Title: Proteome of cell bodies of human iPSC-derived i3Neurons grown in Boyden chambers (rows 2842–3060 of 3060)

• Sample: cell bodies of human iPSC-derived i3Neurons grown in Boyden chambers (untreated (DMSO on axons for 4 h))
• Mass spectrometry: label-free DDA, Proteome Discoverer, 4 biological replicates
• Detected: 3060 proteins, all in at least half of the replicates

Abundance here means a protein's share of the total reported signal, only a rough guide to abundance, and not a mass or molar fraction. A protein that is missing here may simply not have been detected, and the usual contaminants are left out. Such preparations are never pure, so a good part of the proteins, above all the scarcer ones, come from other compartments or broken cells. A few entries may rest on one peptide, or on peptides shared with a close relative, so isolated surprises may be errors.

• TMEM63B, Mechanosensitive cation channel TMEM63B | 3 ppm, usual location: cell membrane and endoplasmic reticulum
• ZW10, Centromere/kinetochore protein zw10 homolog | 2.9 ppm, usual location: cytoplasm and endoplasmic reticulum
• SLC44A2, Choline transporter-like protein 2 | 2.9 ppm, usual location: cell membrane and mitochondrion
• PPM1L, Protein phosphatase 1L | 2.9 ppm, usual location: membrane
• NPDC1, Neural proliferation differentiation and control protein 1 | 2.9 ppm, usual location: membrane
• TBC1D5, TBC1 domain family member 5 | 2.9 ppm, usual location: endosome membrane and cytoplasmic vesicle
• DDX18, ATP-dependent RNA helicase DDX18 | 2.9 ppm, usual location: nucleus and nucleolus
• P4HA1, Prolyl 4-hydroxylase subunit alpha-1 | 2.9 ppm, usual location: endoplasmic reticulum
• GSTZ1, Maleylacetoacetate isomerase | 2.9 ppm, usual location: cytoplasm
• PLCB4, 1-phosphatidylinositol 4,5-bisphosphate phosphodiesterase beta-4 | 2.9 ppm, usual location: cell membrane
• NUP98, Nuclear pore complex protein Nup98-Nup96 | 2.9 ppm, usual location: nucleus and nuclear pore complex
• TRIP12, E3 ubiquitin-protein ligase TRIP12 | 2.8 ppm, usual location: nucleus and nucleoplasm
• SLC8A1, Sodium/calcium exchanger 1 | 2.8 ppm, usual location: cell membrane
• MYCBP2, E3 ubiquitin-protein ligase MYCBP2 | 2.8 ppm, usual location: nucleus and cell projection
• TLN1, Talin-1 | 2.8 ppm, usual location: cell projection and ruffle membrane
• CELSR3, Cadherin EGF LAG seven-pass G-type receptor 3 | 2.8 ppm, usual location: cell membrane
• MYO1C, Unconventional myosin-Ic | 2.8 ppm, usual location: cytoplasm and nucleus
• CAMSAP2, Calmodulin-regulated spectrin-associated protein 2 | 2.7 ppm, usual location: cytoplasm and cytoskeleton
• DPF2, Zinc finger protein ubi-d4 | 2.7 ppm, usual location: nucleus and cytoplasm
• LAMTOR2, Ragulator complex protein LAMTOR2 | 2.7 ppm, usual location: late endosome membrane and lysosome
• FBXL18, F-box/LRR-repeat protein 18 | 2.7 ppm
• C2CD2L, Phospholipid transfer protein C2CD2L | 2.7 ppm, usual location: endoplasmic reticulum and cell membrane
• DHX16, Pre-mRNA-splicing factor ATP-dependent RNA helicase DHX16 | 2.7 ppm, usual location: nucleus and nucleoplasm
• ROGDI, Protein rogdi homolog | 2.7 ppm, usual location: nucleus and presynapse
• TTC7B, Tetratricopeptide repeat protein 7B | 2.7 ppm, usual location: cytoplasm and cytosol
• WDR11, WD repeat-containing protein 11 | 2.7 ppm, usual location: cytoplasm and cytoskeleton
• NOL9, Polynucleotide 5'-hydroxyl-kinase NOL9 | 2.7 ppm, usual location: nucleus and nucleolus
• USP12, Ubiquitin carboxyl-terminal hydrolase 12 | 2.7 ppm, usual location: nucleus and cytoplasm
• DAB1, Disabled homolog 1 | 2.7 ppm, usual location: cytoplasm
• MED1, Mediator of RNA polymerase II transcription subunit 1 | 2.7 ppm, usual location: nucleus
• PCDHB2, Protocadherin beta-2 | 2.7 ppm, usual location: cell membrane
• DHODH, Dihydroorotate dehydrogenase (quinone), mitochondrial | 2.6 ppm, usual location: mitochondrion
• DDHD1, Phospholipase DDHD1 | 2.6 ppm, usual location: cytoplasm
• CELF2, CUGBP Elav-like family member 2 | 2.6 ppm, usual location: nucleus and cytoplasm
• SEC61A2, Protein transport protein Sec61 subunit alpha isoform 2 | 2.6 ppm, usual location: endoplasmic reticulum
• FAT2, Protocadherin Fat 2 | 2.6 ppm, usual location: cell membrane and cell junction
• IPO8, Importin-8 | 2.6 ppm, usual location: cytoplasm and nucleus
• PGAP4, GPI-N-acetylgalactosamine transferase PGAP4 | 2.5 ppm, usual location: Golgi
• FADS1, Acyl-CoA (8-3)-desaturase | 2.5 ppm, usual location: endoplasmic reticulum and mitochondrion
• RRM1, Ribonucleoside-diphosphate reductase large subunit | 2.5 ppm, usual location: cytoplasm
• BCAT1, Branched-chain-amino-acid aminotransferase, cytosolic | 2.5 ppm, usual location: cytoplasm
• MDC1, Mediator of DNA damage checkpoint protein 1 | 2.5 ppm, usual location: nucleus and chromosome
• POLR1B, DNA-directed RNA polymerase I subunit RPA2 | 2.5 ppm, usual location: nucleus and nucleolus
• ERC2, ERC protein 2 | 2.5 ppm, usual location: cytoplasm and synapse
• MOB4, MOB-like protein phocein | 2.5 ppm, usual location: cytoplasm and perinuclear region
• ADAP1, Arf-GAP with dual PH domain-containing protein 1 | 2.5 ppm, usual location: nucleus and cytoplasm
• ADNP, Activity-dependent neuroprotector homeobox protein | 2.4 ppm, usual location: nucleus and chromosome
• PIK3C2B, Phosphatidylinositol 4-phosphate 3-kinase C2 domain-containing subunit beta | 2.4 ppm, usual location: microsome and cell membrane
• CERT1, Ceramide transfer protein | 2.4 ppm, usual location: cytoplasm and Golgi
• EPHA2, Ephrin type-A receptor 2 | 2.4 ppm, usual location: cell membrane and cell projection
• SENP3, Sentrin-specific protease 3 | 2.4 ppm, usual location: nucleus and nucleolus
• FRY, Protein furry homolog | 2.4 ppm, usual location: cytoplasm and cytoskeleton
• ASTN1, Astrotactin-1 | 2.4 ppm, usual location: cell membrane and perikaryon
• NAA40, N-alpha-acetyltransferase 40 | 2.4 ppm, usual location: cytoplasm and nucleus
• ACTN3, Alpha-actinin-3 | 2.4 ppm
• BOP1, Ribosome biogenesis protein BOP1 | 2.4 ppm, usual location: nucleus and nucleolus
• NRXN2, Neurexin-2-beta | 2.4 ppm, usual location: presynaptic cell membrane
• TXLNA, Alpha-taxilin | 2.3 ppm
• CPEB2, Cytoplasmic polyadenylation element-binding protein 2 | 2.3 ppm, usual location: cytoplasm
• CYLD, Ubiquitin carboxyl-terminal hydrolase CYLD | 2.3 ppm, usual location: cytoplasm and perinuclear region
• MRS2, Magnesium transporter MRS2 homolog, mitochondrial | 2.3 ppm, usual location: mitochondrion
• SELENOF, Selenoprotein F | 2.3 ppm, usual location: endoplasmic reticulum
• BCKDK, Branched-chain alpha-ketoacid dehydrogenase kinase | 2.3 ppm, usual location: mitochondrion
• PLP2, Proteolipid protein 2 | 2.3 ppm, usual location: membrane
• RBM28, RNA-binding protein 28 | 2.3 ppm, usual location: nucleus and nucleolus
• EPB41L2, Band 4.1-like protein 2 | 2.3 ppm, usual location: cytoplasm and cytoskeleton
• WBP11, WW domain-binding protein 11 | 2.2 ppm, usual location: nucleus and cytoplasm
• HEATR1, HEAT repeat-containing protein 1 | 2.2 ppm, usual location: nucleus and nucleolus
• PDCD11, Protein RRP5 homolog | 2.2 ppm, usual location: nucleus and nucleolus
• PDS5A, Sister chromatid cohesion protein PDS5 homolog A | 2.2 ppm, usual location: nucleus
• USP19, Ubiquitin carboxyl-terminal hydrolase 19 | 2.2 ppm, usual location: endoplasmic reticulum
• PTPRN2, Receptor-type tyrosine-protein phosphatase N2 | 2.2 ppm, usual location: cytoplasmic vesicle and secretory vesicle membrane
• PCBP4, Poly(rC)-binding protein 4 | 2.2 ppm, usual location: cytoplasm
• PBRM1, Protein polybromo-1 | 2.2 ppm, usual location: nucleus
• EPB41L5, Band 4.1-like protein 5 | 2.2 ppm, usual location: cytoplasm and cell junction
• RBM5, RNA-binding protein 5 | 2.1 ppm, usual location: nucleus
• SEMA4A, Semaphorin-4A | 2.1 ppm, usual location: cell membrane
• DOP1A, Protein DOP1A | 2.1 ppm, usual location: Golgi
• FAM20B, Glycosaminoglycan xylosylkinase | 2.1 ppm, usual location: Golgi
• PYCR2, Pyrroline-5-carboxylate reductase 2 | 2.1 ppm, usual location: cytoplasm and mitochondrion
• SNX9, Sorting nexin-9 | 2.1 ppm, usual location: cytoplasmic vesicle membrane and cell membrane
• THNSL1, Threonine synthase-like 1 | 2.1 ppm
• FBXW11, F-box/WD repeat-containing protein 11 | 2.1 ppm, usual location: cytoplasm and nucleus
• SNX3, Sorting nexin-3 | 2.1 ppm, usual location: early endosome and cytoplasmic vesicle
• PIK3R4, Phosphoinositide 3-kinase regulatory subunit 4 | 2.1 ppm, usual location: late endosome and cytoplasmic vesicle
• CBARP, Voltage-dependent calcium channel beta subunit-associated regulatory protein | 2.1 ppm, usual location: cytoplasmic vesicle and secretory vesicle
• ATRX, Transcriptional regulator ATRX | 2.1 ppm, usual location: nucleus and chromosome
• SDK1, Protein sidekick-1 | 2.1 ppm, usual location: cell membrane and synapse
• GIGYF2, GRB10-interacting GYF protein 2 | 2.1 ppm
• AMFR, E3 ubiquitin-protein ligase AMFR | 2.1 ppm, usual location: endoplasmic reticulum
• NTMT1, N-terminal Xaa-Pro-Lys N-methyltransferase 1 | 2 ppm, usual location: nucleus
• YTHDF1, YTH domain-containing family protein 1 | 2 ppm, usual location: cytoplasm and p-body
• MAP3K7, Mitogen-activated protein kinase kinase kinase 7 | 2 ppm, usual location: cytoplasm and cell membrane
• BCAS3, BCAS3 microtubule associated cell migration factor | 2 ppm, usual location: nucleus and cytoplasm
• REEP6, Receptor expression-enhancing protein 6 | 2 ppm, usual location: endoplasmic reticulum and cytoplasmic vesicle
• PHIP, PH-interacting protein | 2 ppm, usual location: nucleus
• WDR12, Ribosome biogenesis protein WDR12 | 2 ppm, usual location: nucleus and nucleolus
• ROCK2, Rho-associated protein kinase 2 | 2 ppm, usual location: cytoplasm and cell membrane
• ATP5PF, ATP synthase peripheral stalk subunit F6, mitochondrial | 2 ppm, usual location: mitochondrion
• MCM4, DNA replication licensing factor MCM4 | 2 ppm, usual location: nucleus and chromosome
• MPST, 3-mercaptopyruvate sulfurtransferase | 1.9 ppm, usual location: cytoplasm and mitochondrion
• SLC33A1, Acetyl-coenzyme A transporter 1 | 1.9 ppm, usual location: endoplasmic reticulum
• PSMG1, Proteasome assembly chaperone 1 | 1.9 ppm, usual location: cytoplasm and endoplasmic reticulum
• GOLGA5, Golgin subfamily A member 5 | 1.9 ppm, usual location: Golgi
• ICMT, Protein-S-isoprenylcysteine O-methyltransferase | 1.9 ppm, usual location: endoplasmic reticulum
• PIP4K2C, Phosphatidylinositol 5-phosphate 4-kinase type-2 gamma | 1.9 ppm, usual location: endoplasmic reticulum and cytoplasm
• NDE1, Nuclear distribution protein nudE homolog 1 | 1.9 ppm, usual location: cytoplasm and cytoskeleton
• NUP88, Nuclear pore complex protein Nup88 | 1.9 ppm, usual location: nucleus and nuclear pore complex
• MCM7, DNA replication licensing factor MCM7 | 1.9 ppm, usual location: nucleus and chromosome
• COASY, Bifunctional coenzyme A synthase | 1.8 ppm, usual location: cytoplasm and mitochondrion
• THSD7A, Thrombospondin type-1 domain-containing protein 7A | 1.8 ppm, usual location: cell membrane and cell projection
• STAT3, Signal transducer and activator of transcription 3 | 1.8 ppm, usual location: cytoplasm and nucleus
• GPRASP2, G-protein coupled receptor-associated sorting protein 2 | 1.8 ppm
• HIKESHI, Protein Hikeshi | 1.8 ppm, usual location: cytoplasm and cytosol
• GRWD1, Glutamate-rich WD repeat-containing protein 1 | 1.8 ppm, usual location: nucleus and nucleolus
• PCBD1, Pterin-4-alpha-carbinolamine dehydratase | 1.8 ppm, usual location: cytoplasm and nucleus
• KCND2, A-type voltage-gated potassium channel KCND2 | 1.7 ppm, usual location: cell membrane and cell projection
• RAB12, Ras-related protein Rab-12 | 1.7 ppm, usual location: recycling endosome membrane and lysosome
• CDK14, Cyclin-dependent kinase 14 | 1.7 ppm, usual location: cell membrane and cytoplasm
• OGFOD1, Prolyl 3-hydroxylase OGFOD1 | 1.7 ppm, usual location: cytoplasm and nucleus
• SLC22A17, Solute carrier family 22 member 17 | 1.7 ppm, usual location: cell membrane and vacuole
• MRPS30, Large ribosomal subunit protein mL65 | 1.7 ppm, usual location: mitochondrion
• CC2D1A, Coiled-coil and C2 domain-containing protein 1A | 1.7 ppm, usual location: cytoplasm and nucleus
• NEK9, Serine/threonine-protein kinase Nek9 | 1.7 ppm, usual location: cytoplasm and nucleus
• LINGO1, Leucine-rich repeat and immunoglobulin-like domain-containing nogo receptor-interacting protein 1 | 1.7 ppm, usual location: cell membrane
• EPHB3, Ephrin type-B receptor 3 | 1.7 ppm, usual location: cell membrane and cell projection
• MICU1, Calcium uptake protein 1, mitochondrial | 1.7 ppm, usual location: mitochondrion
• CCNY, Cyclin-Y | 1.7 ppm, usual location: cell membrane and nucleus
• INTS6, Integrator complex subunit 6 | 1.6 ppm, usual location: nucleus and chromosome
• SUPT6H, Transcription elongation factor SPT6 | 1.6 ppm, usual location: nucleus
• RAP2B, Ras-related protein Rap-2b | 1.6 ppm, usual location: recycling endosome membrane
• ANXA4, Annexin A4 | 1.6 ppm, usual location: zymogen granule membrane
• LRRC41, Leucine-rich repeat-containing protein 41 | 1.6 ppm
• TBPL1, TATA box-binding protein-like 1 | 1.6 ppm, usual location: cytoplasm and nucleus
• KIF1B, Kinesin-like protein KIF1B | 1.6 ppm, usual location: cytoplasm and cytoskeleton
• CCDC50, Coiled-coil domain-containing protein 50 | 1.6 ppm, usual location: cytoplasm
• LRPAP1, Alpha-2-macroglobulin receptor-associated protein | 1.6 ppm, usual location: rough endoplasmic reticulum lumen and endoplasmic reticulum
• MTMR14, Phosphatidylinositol-3,5-bisphosphate 3-phosphatase MTMR14 | 1.6 ppm, usual location: cytoplasm
• ALG1, Chitobiosyldiphosphodolichol beta-mannosyltransferase | 1.6 ppm, usual location: endoplasmic reticulum
• ATP5MC1, ATP synthase F(0) complex subunit C1, mitochondrial | 1.5 ppm, usual location: mitochondrion
• MTFR1L, Mitochondrial fission regulator 1-like | 1.5 ppm, usual location: mitochondrion
• ASAP1, Arf-GAP with SH3 domain, ANK repeat and PH domain-containing protein 1 | 1.5 ppm, usual location: cytoplasm and membrane
• PTDSS2, Phosphatidylserine synthase 2 | 1.5 ppm, usual location: endoplasmic reticulum
• TTI1, TELO2-interacting protein 1 homolog | 1.5 ppm, usual location: cytoplasm
• SLC16A2, Monocarboxylate transporter 8 | 1.5 ppm, usual location: cell membrane and apical cell membrane
• MRPL16, Large ribosomal subunit protein uL16m | 1.5 ppm, usual location: mitochondrion
• AAR2, Protein AAR2 homolog | 1.5 ppm
• CTR9, RNA polymerase-associated protein CTR9 homolog | 1.5 ppm, usual location: nucleus
• FIG4, Polyphosphoinositide phosphatase | 1.5 ppm, usual location: endosome membrane
• MYL6B, Myosin light chain 6B | 1.5 ppm
• CNNM2, Metal transporter CNNM2 | 1.5 ppm, usual location: cell membrane
• RAD23A, UV excision repair protein RAD23 homolog A | 1.5 ppm, usual location: nucleus
• MDP1, Magnesium-dependent phosphatase 1 | 1.4 ppm
• UBFD1, Ubiquitin domain-containing protein UBFD1 | 1.4 ppm
• LRFN5, Leucine-rich repeat and fibronectin type-III domain-containing protein 5 | 1.4 ppm, usual location: membrane
• MDN1, Midasin | 1.4 ppm, usual location: nucleus and nucleolus
• DNAJC9, DnaJ homolog subfamily C member 9 | 1.4 ppm, usual location: nucleus and cytoplasm
• PTPRD, Receptor-type tyrosine-protein phosphatase delta | 1.4 ppm, usual location: membrane
• BSDC1, BSD domain-containing protein 1 | 1.4 ppm
• CERS5, Ceramide synthase 5 | 1.4 ppm, usual location: endoplasmic reticulum
• NGDN, Neuroguidin | 1.3 ppm, usual location: nucleus and nucleolus
• RAB25, Ras-related protein Rab-25 | 1.3 ppm, usual location: cell membrane and cytoplasmic vesicle
• TOR1B, Torsin-1B | 1.3 ppm, usual location: endoplasmic reticulum and nucleus
• VEZT, Vezatin | 1.3 ppm, usual location: cell membrane and cell projection
• VIRMA, Protein virilizer homolog | 1.3 ppm, usual location: nucleus and nucleoplasm
• DDRGK1, DDRGK domain-containing protein 1 | 1.3 ppm, usual location: endoplasmic reticulum
• PRORP, Mitochondrial ribonuclease P catalytic subunit | 1.3 ppm, usual location: mitochondrion
• SMAP, Small acidic protein | 1.3 ppm
• SETMAR, Histone-lysine N-methyltransferase SETMAR | 1.3 ppm, usual location: nucleus and chromosome
• UPF2, Regulator of nonsense transcripts 2 | 1.3 ppm, usual location: cytoplasm and perinuclear region
• RUNDC3B, RUN domain-containing protein 3B | 1.3 ppm
• RARS2, Probable arginine--tRNA ligase, mitochondrial | 1.3 ppm, usual location: mitochondrion
• MAPK12, Mitogen-activated protein kinase 12 | 1.3 ppm, usual location: cytoplasm and nucleus
• POTEF, POTE ankyrin domain family member F | 1.3 ppm, usual location: cytoplasm and cell cortex
• DSP, Desmoplakin | 1.3 ppm, usual location: cell junction and desmosome
• MYO1D, Unconventional myosin-Id | 1.2 ppm, usual location: cytoplasm and perikaryon
• ZC3HC1, Zinc finger C3HC-type protein 1 | 1.2 ppm, usual location: nucleus
• WASHC2C, WASH complex subunit 2C | 1.2 ppm, usual location: early endosome membrane and cell membrane
• SRPK1, SRSF protein kinase 1 | 1.2 ppm, usual location: cytoplasm and nucleus
• UNC13B, Protein unc-13 homolog B | 1.2 ppm, usual location: cytoplasm and membrane
• LIN7B, Protein lin-7 homolog B | 1.2 ppm, usual location: cell membrane and basolateral cell membrane
• COX11, Cytochrome c oxidase assembly protein COX11, mitochondrial | 1.2 ppm, usual location: mitochondrion
• ANAPC7, Anaphase-promoting complex subunit 7 | 1.2 ppm, usual location: cytoplasm and cytoskeleton
• DCP1A, mRNA-decapping enzyme 1A | 1.1 ppm, usual location: cytoplasm and p-body
• NPTX2, Neuronal pentraxin-2 | 1.1 ppm, usual location: secreted
• TMEM245, Transmembrane protein 245 | 1 ppm, usual location: membrane
• PTBP3, Polypyrimidine tract-binding protein 3 | 1 ppm
• FBXL16, F-box/LRR-repeat protein 16 | 1 ppm
• ATXN2, Ataxin-2 | 1 ppm, usual location: cytoplasm
• FKBP15, FK506-binding protein 15 | 0.99 ppm, usual location: cytoplasm and cell projection
• ME1, NADP-dependent malic enzyme | 0.99 ppm, usual location: cytoplasm
• ALS2, Alsin | 0.95 ppm
• SNX12, Sorting nexin-12 | 0.95 ppm, usual location: membrane
• CD36, Platelet glycoprotein 4 | 0.92 ppm, usual location: cell membrane and membrane raft
• PCNP, PEST proteolytic signal-containing nuclear protein | 0.89 ppm, usual location: nucleus
• ACSL6, Long-chain-fatty-acid--CoA ligase 6 | 0.88 ppm, usual location: mitochondrion and peroxisome
• ENO3, Beta-enolase | 0.87 ppm, usual location: cytoplasm
• EFNA3, Ephrin-A3 | 0.86 ppm, usual location: cell membrane
• CRELD1, Protein disulfide isomerase CRELD1 | 0.86 ppm, usual location: membrane
• DAGLB, Diacylglycerol lipase-beta | 0.85 ppm, usual location: cell membrane
• UTP14A, U3 small nucleolar RNA-associated protein 14 homolog A | 0.85 ppm, usual location: nucleus and nucleolus
• MINK1, Misshapen-like kinase 1 | 0.83 ppm, usual location: cytoplasm and postsynaptic density
• MICU3, Calcium uptake protein 3, mitochondrial | 0.8 ppm, usual location: mitochondrion
• TRMT1L, tRNA (guanine(27)-N(2))-dimethyltransferase | 0.79 ppm, usual location: nucleus and nucleolus
• LRRFIP2, Leucine-rich repeat flightless-interacting protein 2 | 0.79 ppm
• JAM3, Junctional adhesion molecule C | 0.79 ppm, usual location: cell membrane and cell junction
• SLC38A2, Sodium-coupled neutral amino acid symporter 2 | 0.77 ppm, usual location: cell membrane
• AKAP8, A-kinase anchor protein 8 | 0.77 ppm, usual location: nucleus and nucleolus
• MCM2, DNA replication licensing factor MCM2 | 0.67 ppm, usual location: nucleus and chromosome
• KRT87P, Putative keratin-87 protein | 0.66 ppm
• TUBB8, Tubulin beta-8 chain | 0.61 ppm, usual location: cytoplasm and cytoskeleton
• CLNS1A, Methylosome subunit pICln | 0.59 ppm, usual location: cytoplasm and cytosol
• BRSK1, Serine/threonine-protein kinase BRSK1 | 0.55 ppm, usual location: cytoplasm and nucleus
• GPRASP1, G-protein coupled receptor-associated sorting protein 1 | 0.5 ppm, usual location: cytoplasm
• ABI1, Abl interactor 1 | 0.41 ppm, usual location: cytoplasm and nucleus
• SELENBP1, Methanethiol oxidase | 0.31 ppm, usual location: nucleus and cytoplasm
• EPHX2, Bifunctional epoxide hydrolase 2 | 0.3 ppm, usual location: cytoplasm and peroxisome
• SEMA4D, Semaphorin-4D | 0.27 ppm, usual location: cell membrane
• SLK, STE20-like serine/threonine-protein kinase | 0.25 ppm, usual location: cytoplasm